Eif2d (Eukaryotic translation initiation factor 2D), Mus musculus

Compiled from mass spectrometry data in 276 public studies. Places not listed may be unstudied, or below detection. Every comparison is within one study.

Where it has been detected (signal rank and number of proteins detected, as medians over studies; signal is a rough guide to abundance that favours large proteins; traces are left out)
lung fibroblasts [#1500 of 7100 (1 study)]
gastruloids [#1300 of 5000 (1 study)]
embryo head [#1700 of 7400 (1 study)]
lymph node T cells [#1700 of 7000 (1 study)]
reticulocytes [#900 of 2000 (1 study)]
MH22a cells [#1600 of 6300 (1 study)]
pluripotent stem cells [#1800 of 7000 (1 study)]
B cells [#1900 of 6800 (2 studies, 1400 to 2400)]
embryonic stem cells [#1600 of 4900 (26 studies, middle half 1300 to 2000)]
LLC cells [#1700 of 5500 (1 study)]
activated splenocytes [#1800 of 5000 (1 study)]
cytotoxic T cells [#2100 of 6600 (5 studies, 1600 to 2300)]
subcutaneous adipose tissue [#2400 of 8700 (1 study)]
primary myoblasts [#2000 of 6000 (1 study)]
mast cells [#2100 of 6600 (1 study)]
Th2 cells [#2300 of 7200 (2 studies, 2100 to 2400)]
visceral adipose tissue [#2500 of 8700 (1 study)]
pancreatic islets [#2500 of 8400 (3 studies, 2500 to 4000)]
ovary [#2300 of 6900 (2 studies, 790 to 3800)]
bEnd.3 cells [#2100 of 5300 (2 studies, 1800 to 2300)]
preCFU-E bone marrow progenitors [#1900 of 4400 (1 study)]
Ba/F3 cells [#2100 of 5300 (2 studies, 2000 to 2200)]
spermatogonia [#2500 of 7300 (1 study)]
LM3 cells [#2200 of 5800 (1 study)]
activated B cells [#2600 of 7800 (2 studies, 2000 to 3200)]
naive CD4+ T cells [#1900 of 4200 (2 studies, 1500 to 2400)]
B16-F10 cells [#2600 of 7400 (1 study)]
T cells [#2500 of 6800 (2 studies, 2200 to 2800)]
γδT17 cells [#2400 of 6100 (1 study)]
colon epithelial cells [#2500 of 6800 (3 studies, 2000 to 3500)]
CD8+ T cells [#2500 of 6600 (13 studies, middle half 2000 to 2900)]
skin fibroblasts [#2300 of 5400 (1 study)]
mammary tumor cells [#1600 of 2700 (1 study)]
blastocyst [#2100 of 4400 (3 studies, 1900 to 3000)]
preMegE bone marrow progenitors [#2100 of 4200 (1 study)]
pericytes [#2300 of 5000 (1 study)]
CD4+ T cells [#2700 of 7100 (7 studies, 2500 to 3500)]
fibroblasts [#2900 of 7900 (1 study)]
immortalized bone marrow-derived macrophages [#2300 of 5100 (1 study)]
blood progenitor cells [#2900 of 8300 (1 study)]
bone marrow [#2800 of 7600 (2 studies, 2000 to 3700)]
B16 cells [#2400 of 5600 (1 study)]
IMG microglial cells [#2900 of 7700 (2 studies, 2000 to 3700)]
spinal cord macrophages [#3100 of 8400 (1 study)]
embryo [#2500 of 5400 (2 studies, 1900 to 3000)]
lung tumor [#2500 of 5500 (1 study)]
NIH-3T3 cells [#2400 of 4900 (3 studies, 2000 to 2500)]
head [#2600 of 5800 (1 study)]
liver [#2600 of 5700 (43 studies, middle half 2200 to 3200)]
podocytes [#3000 of 7400 (1 study)]
colon [#3400 of 9400 (2 studies, 3400 to 3500)]
full-grown oocytes [#2000 of 3400 (1 study)]
Th17 cells [#2400 of 4600 (2 studies, 2100 to 2700)]
retinal progenitor cells [#2500 of 4700 (1 study)]
fetal liver HSPCs [#2100 of 3300 (1 study)]
spleen B cells [#2800 of 5900 (2 studies, 2600 to 2900)]
C2C12 myotubes [#2600 of 5400 (2 studies, 2300 to 3000)]
Hoxb8-derived macrophages [#2600 of 5100 (2 studies, 2200 to 3000)]
tenocytes [#2900 of 6200 (1 study)]
pancreas [#3300 of 7400 (2 studies, 3200 to 3400)]
glomeruli [#3800 of 9700 (1 study)]
activated CD4+ T cells [#2600 of 4600 (2 studies, 2600 to 2700)]
brown adipose tissue [#3100 of 6300 (2 studies, 3000 to 3100)]
MutuDC cells [#3100 of 6400 (1 study)]
quadriceps muscle [#2200 of 3100 (1 study)]
mIMCD-3 cells [#2800 of 5100 (2 studies, 2600 to 2900)]
CGR8 cells [#3000 of 6000 (1 study)]
embryonic fibroblasts [#3200 of 6600 (14 studies, middle half 2700 to 3500)]
Pfa1 cells [#2500 of 4100 (1 study)]
spleen [#3400 of 7500 (9 studies, middle half 2700 to 4300)]
calvarial osteoblasts [#2800 of 4800 (1 study)]
T-cell blasts [#2600 of 4100 (1 study)]
E0771 cells [#3200 of 6000 (1 study)]
small intestine [#2900 of 5200 (1 study)]
MIN6 cells [#3700 of 8300 (1 study)]
kidney glomerulus [#3900 of 8800 (1 study)]
neocortex [#3000 of 5100 (1 study)]
hepatocytes [#3500 of 7100 (2 studies, 2600 to 4400)]
somites [#3600 of 7500 (1 study)]
posterior presomitic mesoderm [#3600 of 7400 (1 study)]
marginal zone B cells [#3000 of 4900 (1 study)]
splenic marginal zone B cells [#3000 of 4900 (1 study)]
bone marrow pro/pre-B cells [#2700 of 4200 (1 study)]
spinal cord neural stem cells [#3100 of 5400 (1 study)]
oocytes [#2900 of 4700 (2 studies, 2000 to 3900)]
RAW264.7 cells [#3100 of 5300 (3 studies, 2900 to 3700)]
BV-2 cells [#3400 of 6200 (3 studies, 3000 to 4100)]
anterior presomitic mesoderm [#3700 of 7500 (1 study)]
bone marrow-derived macrophages [#3600 of 7100 (4 studies, 2700 to 3800)]
muscle stem cells [#3600 of 6900 (1 study)]
heart [#3100 of 4900 (2 studies, 2200 to 3900)]
pancreatic cancer organoids [#3100 of 5100 (1 study)]
Paneth cells (Mus musculus with Salmonella enterica) [#3000 of 4600 (1 study)]
iKras PDAC cells [#3100 of 5100 (1 study)]
N9 microglia [#3500 of 6300 (1 study)]
mini-oocytes [#3500 of 6000 (1 study)]
AML cells [#3400 of 5600 (1 study)]
liver sinusoidal endothelial cells [#3700 of 6500 (1 study)]
Paneth cells [#3100 of 4600 (1 study)]
lung [#4000 of 7300 (8 studies, middle half 3500 to 4700)]
natural killer cells [#3200 of 4600 (1 study)]
intestinal epithelial cells [#4000 of 7300 (1 study)]
spermatocytes [#3900 of 7000 (1 study)]
hematopoietic progenitor cells [#3800 of 6600 (1 study)]
microglia [#4000 of 7400 (3 studies, 3800 to 5600)]
C2C12 cells [#4000 of 7200 (1 study)]
small cell lung cancer cells [#3600 of 5700 (1 study)]
kidney [#4100 of 7400 (5 studies, 2200 to 5500)]
hepatoma cells [#4500 of 8600 (1 study)]
thymus [#4300 of 8000 (1 study)]
paw skin [#4100 of 6900 (2 studies, 3600 to 4600)]
pelvis [#3800 of 6100 (1 study)]
cortical neurons [#4100 of 6700 (2 studies, 3200 to 4900)]
Hepa 1-6 cells [#4400 of 7800 (1 study)]
sciatic nerve [#3700 of 5500 (2 studies, 2900 to 4500)]
cortical astrocytes [#4100 of 6500 (1 study)]
bone marrow inflammatory monocytes [#4200 of 6700 (1 study)]
glomerulus [#4400 of 7400 (2 studies, 3800 to 4900)]
epididymal white adipose tissue [#3800 of 5500 (2 studies, 3400 to 4200)]
brain endothelial cells [#3800 of 5500 (1 study)]
hippocampus [#4300 of 6900 (4 studies, 4000 to 4800)]
neuroblastoma tumor [#4700 of 8200 (2 studies, 4300 to 5100)]
thoracic aorta [#4600 of 7900 (1 study)]
round spermatids [#4400 of 7000 (1 study)]
cultured microglia [#4400 of 7000 (1 study)]
brain [#5300 of 9700 (2 studies, 4900 to 5600)]
intestine [#4200 of 6200 (2 studies, 3100 to 5400)]
forebrain [#4700 of 7600 (1 study)]
large intestine [#4700 of 7300 (1 study)]
peritoneal macrophages [#4600 of 6800 (1 study)]
striatum [#4900 of 7700 (2 studies, 4300 to 5500)]
stomach [#5000 of 7700 (3 studies, 4600 to 5100)]
cerebral cortex [#5300 of 8600 (1 study)]
spinal cord [#4800 of 6900 (1 study)]
ML-1 cells [#4900 of 7100 (1 study)]
spinal cord stem cell cultures [#5300 of 7700 (1 study)]
hippocampal neurons [#5500 of 8000 (1 study)]
thalamus [#5800 of 8800 (1 study)]
testis [#5800 of 8400 (3 studies, 3800 to 5900)]
primary neurons [#6400 of 9200 (1 study)]

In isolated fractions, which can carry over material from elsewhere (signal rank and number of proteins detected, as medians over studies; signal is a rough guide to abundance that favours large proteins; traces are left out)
embryonic stem cells, nucleus [#1200 of 4200 (1 study)]
bone marrow, cytoplasm [#2200 of 8000 (1 study)]

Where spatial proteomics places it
cytoplasm [liver]
40s ribosomal subunit [E14TG2a cells]
40S ribosome [E14TG2a cells]

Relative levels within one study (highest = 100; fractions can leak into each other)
blastocyst 100, MII oocytes 45, 8-cell embryo 41, morula 40, down to 4-cell embryo 37
BV-2 cells 100, cultured microglia 30, microglia 12
paw skin 100, sciatic nerve 63, dorsal root ganglion 33, dorsal spinal cord 19
fractions of neural stem cells: cytosol 100, whole 66, nucleus 36

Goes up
blastocyst vs full-grown oocyte, in blastocysts from C57BL/6J female x PWK/PhJ male mice, cultured in vitro from 8-cell embryos vs full-grown oocytes of C57BL/6J female mice: 2-fold (n=2)
FOXO inhibitor vs none, both under mTOR inhibitor for 5 days, in single pre-implantation mouse embryos: 1.9-fold (n=4)
DSS colitis day 80 vs healthy, in decellularized extracellular matrix of colon from mice: 3-fold (n=5)
Beng50 vs untreated, wild-type cells, in cultured mouse cells with wild-type ZNG1: 1.5-fold (n=4)
day 3 vs day 0 of reprogramming, wild-type, in mouse embryonic fibroblasts and early iPSC colonies during reprogramming with Yamanaka factors: 1.8-fold (n=3)
ethanol vs untreated, in wild-type cells, in mouse kidney medullary (KM) cells: quantified only in WT EtOH (n=3)
hepatocyte-specific Atg7 knockout vs control, in cytoplasmic fraction of livers from 3-month-old C57BL/6 mice: 2.3-fold
hepatocyte Atg7 knockout with p62 S351A vs control, in cytoplasmic fraction of livers from 3-month-old C57BL/6 mice: 1.7-fold

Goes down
LPS + IL-4 stimulation vs naive, in primary B cells from mouse lymph nodes, activated in culture: 2.1-fold (n=3)
activated vs naive, in primary B cells from mouse lymph nodes: 1.5-fold (n=3)
LPS and IL-4 (24 h) vs naive, in CD19+ B cells sorted from lymph nodes of adult C57BL/6 mice: 1.5-fold (n=3)
Compound 27 Elovl1 inhibitor (7 days) vs vehicle, in membrane fraction of bone marrow cells from INR leukemic mice co-cultured with bone marrow endothelial cells: 1.8-fold (n=3)
CRM12 C. rodentium-attached cells (6 dpi) vs uninfected, in EpCAM+ colonic epithelial cells sorted from distal colon of C57BL/6 mice: 1.4-fold (n=3)
96 h vs 0 h, in mouse embryonic stem cell-derived gastruloids: 1.7-fold (n=3)
120 h vs 0 h, in mouse embryonic stem cell-derived gastruloids: 2.1-fold (n=3)
6-AN/Cys@ZIF-8 (24 h) vs untreated, in mouse Hepa1-6 hepatoma cells: 1.5-fold (n=4)
Pam3CSK4 priming then transfected Kdo2-lipid A vs untreated, in immortalized bone-marrow-derived macrophages from mice: 3.6-fold (n=3)
Pam3CSK4 priming then transfected lipid IVa vs untreated, in immortalized bone-marrow-derived macrophages from mice: quantified only in Untreated (n=3)
LPS (6 h) vs untreated, in immortalized mouse macrophages (wild type): 7-fold (n=3)
p62 S351A knock-in vs p62 wild type, both with hepatocyte Atg7 knockout, in cytoplasmic fraction of livers from 3-month-old C57BL/6 mice: 1.6-fold
32 °C vs 37 °C, both in 350 mOsm/l medium, in quiescent primary lung fibroblasts from mice, grown to confluence in culture: 1.4-fold (n=2)

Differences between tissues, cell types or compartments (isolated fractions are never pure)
BFP-positive vs reporter-negative cells, in FACS-sorted cells from mouse embryonic stem cell-derived gastruloids: 1.8-fold higher (n=3)
kidney vs liver, ZT4, in Mus musculus nuclear extract: 2.5-fold lower (n=3)
kidney vs liver, ZT7, in Mus musculus nuclear extract: 2.6-fold lower (n=3)
kidney vs liver, ZT10, in Mus musculus nuclear extract: 2.1-fold lower (n=3)
lung vs liver, ZT7, in Mus musculus nuclear extract: 1.9-fold lower (n=3)
nucleus vs whole cell input, in mouse neural stem cells: 1.9-fold lower (n=4)
nucleus vs cytosol, in mouse neural stem cells: 2.9-fold lower (n=4)

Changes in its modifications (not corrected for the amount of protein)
S238 phosphorylation (Q61211): MEK inhibitor vs DMSO, in mouse Ba/F3 pro-B cells expressing JAK2 V617F: 3.7-fold lower (n=4)
S238 and/or S241 phosphorylation (Q61211): insulin stimulation vs no insulin, both untreated, in 3T3-L1 adipocytes differentiated in culture from fibroblasts: 1.7-fold higher (n=4)
S238 and/or S241 phosphorylation (Q61211): TNF vs untreated, both insulin-stimulated, in mouse 3T3-L1 adipocytes differentiated in culture: 2.2-fold lower (n=4)
S238 and/or S241 phosphorylation (Q61211): EPO vs untreated, wild-type JAK2, in mouse Ba/F3 pro-B cells expressing JAK2: 2.7-fold lower (n=4)
S238 and/or S241 phosphorylation (Q61211): ruxolitinib and EPO vs EPO alone, wild-type JAK2, in mouse Ba/F3 pro-B cells expressing JAK2: 2.8-fold higher (n=4)
S241 phosphorylation (Q61211): 32 °C vs 37 °C, both in 350 mOsm/l medium, in quiescent primary lung fibroblasts from mice, grown to confluence in culture: 2-fold lower (n=2)